**24S-Hydroxycholesterol**

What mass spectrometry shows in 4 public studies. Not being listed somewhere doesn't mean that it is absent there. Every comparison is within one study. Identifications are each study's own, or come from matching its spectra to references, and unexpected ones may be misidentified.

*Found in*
- blood plasma (Homo sapiens) [2 studies]
- liver (Homo sapiens) [1 study]
- brain (Mus musculus) [1 study]

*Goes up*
- high cholesterol/high fat diet vs normal diet, both wild type [thioglycollate-elicited peritoneal macrophages of male mice]: 1.5-fold (n=9)
- high cholesterol/high fat diet vs normal diet, both Ldlr knockout [thioglycollate-elicited peritoneal macrophages of male mice]: 8.8-fold (n=9)
- Ldlr knockout vs wild type, both on normal diet [thioglycollate-elicited peritoneal macrophages of male mice]: 2.3-fold (n=9)
- Ldlr knockout vs wild type, both on high cholesterol/high fat diet [thioglycollate-elicited peritoneal macrophages of male mice]: 15-fold (n=9)